# CLP1 – Polyribonucleotide 5'-hydroxyl-kinase Clp1, Homo sapiens (entries 1 to 169 of 339)

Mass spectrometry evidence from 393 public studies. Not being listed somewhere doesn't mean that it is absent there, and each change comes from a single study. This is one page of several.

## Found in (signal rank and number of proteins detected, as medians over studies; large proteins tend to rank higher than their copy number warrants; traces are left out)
  melanoma cells  rank 1900 of 7400 (1 study)
  Mast97 cells  rank 2200 of 8700 (1 study)
  iPSC-derived dopaminergic neurons  rank 2200 of 8800 (1 study)
  EA.hy926 cells  rank 2200 of 7900 (2 studies, 1900 to 2500)
  breast tumor  rank 1700 of 4400 (2 studies, 710 to 2600)
  CHP-212 cells  rank 1100 of 1900 (1 study)
  MAST109 cells  rank 2500 of 8700 (1 study)
  hESC-derived organoids  rank 2300 of 7200 (1 study)
  medulloblastoma  rank 2500 of 8200 (1 study)
  skin tumor  rank 2200 of 6500 (1 study)
  medulloblastoma tumor  rank 2500 of 8300 (1 study)
  SW1463 cells  rank 2600 of 8600 (1 study)
  QBI-293 cells  rank 2300 of 7000 (1 study)
  A2780 cells  rank 2400 of 7300 (3 studies, 1800 to 3200)
  KCNR cells  rank 2700 of 8700 (1 study)
  fibroblasts (Homo sapiens with Human betaherpesvirus 5)  rank 2500 of 6900 (1 study)
  Merkel cell carcinoma xenograft tumor (Homo sapiens with Mus musculus)  rank 3100 of 11000 (1 study)
  H460 cells  rank 2500 of 6500 (1 study)
  A549 cells (Homo sapiens with Influenza A virus)  rank 2800 of 8600 (3 studies, 2700 to 3100)
  lymphoma cell lines  rank 3000 of 9100 (1 study)
  neural progenitor cells  rank 2700 of 7300 (3 studies, 2700 to 3200)
  NIH:OVCAR-3 cells  rank 2200 of 4900 (1 study)
  SEM cells  rank 2900 of 8100 (1 study)
  BT-474 cells  rank 2900 of 8000 (2 studies, 2800 to 3100)
  Jurkat cells  rank 2900 of 7500 (7 studies, 2500 to 4300)
  SUM159PT cells  rank 2600 of 6000 (2 studies, 1700 to 3500)
  endothelial colony forming cells  rank 3100 of 8300 (1 study)
  OPM-2 cells  rank 3100 of 8100 (1 study)
  LS180 cells  rank 3600 of 11000 (1 study)
  A549-ACE2 cells (Homo sapiens with Severe acute respiratory syndrome coronavirus 2)  rank 2700 of 6000 (2 studies, 2000 to 3300)
  ES-2 cells  rank 2400 of 4800 (1 study)
  cultured cancer cells  rank 3200 of 8300 (1 study)
  Hs 578T cells  rank 2600 of 5500 (1 study)
  imBMEP-A cells  rank 2100 of 3500 (1 study)
  Flp-In 293 cells  rank 3100 of 7700 (1 study)
  JHOC-5 cells  rank 2900 of 6900 (2 studies, 2400 to 3400)
  LP-1 cells  rank 3200 of 8100 (1 study)
  TEX cells  rank 2900 of 6800 (1 study)
  IGROV1 cells  rank 2500 of 5200 (1 study)
  HEL cells  rank 2600 of 5500 (1 study)
  MCF-7 cells  rank 2900 of 6900 (14 studies, middle half 2300 to 3800)
  trophectoderm-like cells  rank 3300 of 8600 (1 study)
  DU145 cells  rank 2800 of 6200 (2 studies, 2600 to 3100)
  A549-ACE2 cells  rank 2800 of 6000 (2 studies, 2100 to 3500)
  LM2 cells  rank 3000 of 7100 (1 study)
  HT-29 cells  rank 3500 of 9100 (3 studies, 2500 to 3600)
  T24 cells  rank 3200 of 7700 (2 studies, 2900 to 3500)
  H441 cells  rank 3200 of 7700 (2 studies, 3000 to 3400)
  prostate cancer cells  rank 3600 of 9600 (1 study)
  CD4+ T cells  rank 3200 of 7700 (1 study)
  vertebra bone marrow  rank 2700 of 5400 (1 study)
  telencephalic organoids  rank 2800 of 5900 (1 study)
  AML cells  rank 2800 of 5700 (3 studies, 2600 to 3500)
  MCF10A cells  rank 3200 of 7300 (4 studies, 2000 to 4600)
  HEK293T cells  rank 3100 of 7100 (21 studies, middle half 2600 to 3900)
  SW620 cells  rank 3100 of 6800 (3 studies, 2800 to 3900)
  pluripotent stem cells  rank 2800 of 5600 (1 study)
  Ramos cells  rank 3100 of 6600 (3 studies, 2400 to 3400)
  SK-OV-3 cells  rank 2600 of 4900 (1 study)
  PSN1 cells  rank 3600 of 8900 (1 study)
  Huh7 cells (Homo sapiens with SARS coronavirus)  rank 3000 of 6500 (1 study)
  pancreatic cancer cells  rank 2900 of 5900 (2 studies, 1500 to 4400)
  JeKo-1 cells  rank 2800 of 5500 (1 study)
  double-positive cells  rank 2900 of 5800 (1 study)
  peripheral blood mononuclear cells  rank 2900 of 5700 (2 studies, 1800 to 4000)
  H1299 cells  rank 3300 of 7500 (2 studies, 2800 to 3900)
  293T cells (Homo sapiens with Severe acute respiratory syndrome coronavirus 2)  rank 3300 of 7600 (1 study)
  293T cells  rank 3300 of 7600 (1 study)
  neurons  rank 2900 of 5800 (1 study)
  IMR-90 cells  rank 3300 of 7500 (1 study)
  mobilized peripheral blood CD34+ cells  rank 3500 of 8300 (1 study)
  1321N1 cells  rank 4000 of 11000 (1 study)
  embryoid bodies  rank 3800 of 9500 (1 study)
  iPSC-derived astrocytes  rank 3200 of 6800 (2 studies, 1900 to 4600)
  SH-SY5Y cells  rank 3400 of 7500 (11 studies, middle half 3000 to 4200)
  22Rv1 cells  rank 3200 of 6700 (3 studies, 3200 to 3300)
  urothelial cells  rank 3400 of 7500 (1 study)
  MDA-MB-468 cells  rank 4000 of 11000 (1 study)
  THP-1 cells  rank 3100 of 6100 (8 studies, middle half 2800 to 3500)
  urothelial cells (Homo sapiens with BK polyomavirus)  rank 3400 of 7500 (1 study)
  MEG-01 cells  rank 3400 of 7300 (2 studies, 2800 to 3900)
  Huh7 cells (Homo sapiens with Severe acute respiratory syndrome coronavirus 2)  rank 3400 of 7600 (1 study)
  pelvis bone marrow  rank 2900 of 5500 (1 study)
  cancer cell lines  rank 3300 of 6900 (2 studies, 2700 to 3900)
  VL-17A cells  rank 3100 of 6100 (1 study)
  OVSAHO cells  rank 2800 of 5000 (1 study)
  HEK293 Flp-In cells  rank 3700 of 8400 (1 study)
  PC-3 cells  rank 3400 of 7200 (6 studies, 2700 to 5000)
  renal proximal tubular epithelial cells  rank 3500 of 7500 (1 study)
  K562 cells  rank 3300 of 6900 (17 studies, middle half 2700 to 4100)
  KM12 cells  rank 3300 of 6700 (1 study)
  induced pluripotent stem cells  rank 3600 of 7900 (11 studies, middle half 2700 to 3800)
  neural stem cells  rank 3700 of 8400 (2 studies, 3200 to 4200)
  A375 cells  rank 3600 of 8000 (5 studies, 2800 to 4900)
  MelJuSo cells  rank 3300 of 6700 (1 study)
  HAP1 cells  rank 3400 of 7100 (9 studies, middle half 2600 to 3700)
  Huh7 cells (Homo sapiens with MERS coronavirus)  rank 3400 of 6900 (1 study)
  GP2d cells  rank 3200 of 6200 (1 study)
  pancreatic islets  rank 3400 of 6900 (1 study)
  Caco-2 cells  rank 3400 of 6800 (3 studies, 3100 to 4700)
  CaOV3 cells  rank 2900 of 5000 (1 study)
  exocrine pancreas  rank 3400 of 6700 (1 study)
  iPSC-derived neuronal cells  rank 3600 of 7600 (1 study)
  NCI-H660 cells  rank 4000 of 9500 (1 study)
  KM12C cells  rank 3400 of 6800 (1 study)
  MV4-11 cells  rank 3500 of 7000 (4 studies, 1800 to 4000)
  U937 cells  rank 3300 of 6400 (3 studies, 2700 to 4000)
  SK-N-BE(2) cells  rank 3300 of 6600 (2 studies, 2800 to 3800)
  OVCAR-3 cells  rank 3800 of 8700 (2 studies, 3800 to 3900)
  renal proximal tubular epithelial cells (Homo sapiens with BK polyomavirus)  rank 3600 of 7500 (1 study)
  colon organoids  rank 3600 of 7500 (1 study)
  Huh7 cells  rank 3600 of 7500 (8 studies, middle half 3300 to 3900)
  MCF7 and T47D cells  rank 3600 of 7400 (1 study)
  A673 cells  rank 3300 of 6300 (1 study)
  SW480 cells  rank 3600 of 7400 (6 studies, 1900 to 5300)
  U2OS cells  rank 3600 of 7500 (8 studies, middle half 3200 to 4300)
  OV81.2 cells  rank 3500 of 7200 (1 study)
  BE(2)-C cells  rank 3600 of 7400 (1 study)
  HCT-15 cells  rank 3100 of 5400 (1 study)
  BT-20 cells  rank 3800 of 8100 (1 study)
  OE33 cells  rank 3100 of 5500 (1 study)
  NCI-H292 cells  rank 3300 of 6000 (1 study)
  ovarian clear cell carcinoma cells  rank 3300 of 6100 (1 study)
  HCT116 cells  rank 3500 of 6700 (15 studies, middle half 2800 to 3800)
  DLD-1 cells  rank 3500 of 6600 (5 studies, 1600 to 5100)
  leukemic stem/progenitor cells  rank 3800 of 7800 (1 study)
  T cells  rank 3100 of 5300 (2 studies, 3000 to 3300)
  Kasumi-1 cells  rank 2900 of 4500 (3 studies, 2900 to 4000)
  K029A cells  rank 3500 of 6600 (1 study)
  D283 Med cells  rank 4200 of 9600 (1 study)
  Panc-1 cells  rank 3700 of 7200 (4 studies, 530 to 4200)
  SK-N-BE(2) cells (Homo sapiens with Human alphaherpesvirus 3)  rank 3200 of 5600 (1 study)
  SNU-387 cells  rank 3400 of 6300 (2 studies, 2600 to 4300)
  U1 cells (Homo sapiens with Human immunodeficiency virus 1)  rank 3500 of 6400 (1 study)
  transplanted colon organoids  rank 3000 of 4700 (1 study)
  embryonic stem cells  rank 3900 of 8100 (4 studies, 2700 to 4600)
  cervical squamous cell carcinoma cells  rank 3500 of 6300 (1 study)
  osteosarcoma cells  rank 3700 of 7100 (1 study)
  lung adenocarcinoma cells  rank 3700 of 7100 (2 studies, 2800 to 4600)
  A549 cells  rank 3700 of 7400 (16 studies, middle half 3300 to 4200)
  limbal epithelial stem cells  rank 2800 of 4100 (1 study)
  naive T cells  rank 3200 of 5400 (1 study)
  giant cell tumor of bone cells  rank 3700 of 7000 (1 study)
  MM.1S cells  rank 3600 of 6900 (4 studies, 3100 to 4500)
  HepG2 cells  rank 4000 of 8200 (8 studies, middle half 3800 to 4200)
  CD8+ CAR-T cells  rank 3500 of 6400 (1 study)
  THP-1 macrophages  rank 3300 of 5500 (2 studies, 3200 to 3400)
  MIA PaCa-2 cells  rank 3600 of 6500 (6 studies, 3000 to 4100)
  LNCaP cells  rank 3600 of 6400 (4 studies, 3100 to 4100)
  iPSC-derived cardiomyocytes  rank 4700 of 11000 (1 study)
  KM12SM cells  rank 3600 of 6700 (1 study)
  OCI-AML3 cells  rank 3200 of 5200 (2 studies, 2400 to 4000)
  CD34+ hematopoietic stem/progenitor cells  rank 3700 of 7000 (1 study)
  A549-ACE2 cells (Homo sapiens with Severe acute respiratory syndrome-related coronavirus)  rank 3400 of 5700 (1 study)
  KYSE-270 cells  rank 4100 of 8300 (1 study)
  MOLT-4 cells  rank 3200 of 5000 (1 study)
  kidney  rank 3600 of 6400 (1 study)
  induced neurons  rank 3900 of 7600 (3 studies, 2500 to 4900)
  peripheral blood AML blasts  rank 3400 of 5500 (1 study)
  Burkitt lymphoma tumor  rank 3200 of 4900 (1 study)
  UM-UC-3 cells  rank 3300 of 5200 (1 study)
  HEK293 cells  rank 3900 of 7300 (21 studies, middle half 3200 to 4100)
  JJN-3 cells  rank 4200 of 8400 (1 study)
  SK-MEL-2 cells  rank 3700 of 6600 (1 study)
  HLE-B3 cells  rank 3100 of 4600 (1 study)
  fibroblasts  rank 3900 of 7200 (2 studies, 3600 to 4200)
  T-REx-293 cells  rank 4400 of 8900 (1 study)
  brain organoids (Homo sapiens with Oropouche virus)  rank 3400 of 5200 (1 study)
  OCI-Ly1 cells  rank 4100 of 7900 (1 study)